Title: Oryza sativa LOC_Os11g39220, Acyl-coenzyme A oxidase

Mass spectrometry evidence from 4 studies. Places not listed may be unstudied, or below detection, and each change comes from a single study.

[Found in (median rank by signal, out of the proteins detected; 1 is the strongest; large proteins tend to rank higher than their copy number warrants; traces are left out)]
* leaf (Oryza sativa with Magnaporthe oryzae)	no. 1200 of 2300 (1 study)
* shoot (Oryza sativa with Rhizoctonia solani)	no. 2200 of 4300 (1 study)
* shoot	no. 2300 of 4300 (1 study)
* leaf	no. 3700 of 6200 (3 studies, 1600 to 4200)